# Uncharacterized protein (MAIP1) in Canis lupus [E2R274]

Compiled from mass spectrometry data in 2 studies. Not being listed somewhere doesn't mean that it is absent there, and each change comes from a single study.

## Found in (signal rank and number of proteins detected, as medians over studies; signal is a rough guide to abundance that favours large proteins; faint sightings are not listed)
- endothelial colony-forming cells: #4800 of 7200 (1 study)

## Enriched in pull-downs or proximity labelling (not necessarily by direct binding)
- anti-GFP pull-downs from MDCK-C7 cells expressing tagged human claudins or GFP; claudin 10b pull-down vs GFP alone: quantified only in Claudin 10b (n=4)
- anti-GFP pull-downs from MDCK-C7 cells expressing tagged human claudins or GFP; claudin 12 pull-down vs GFP alone: quantified only in Claudin 12 (n=4)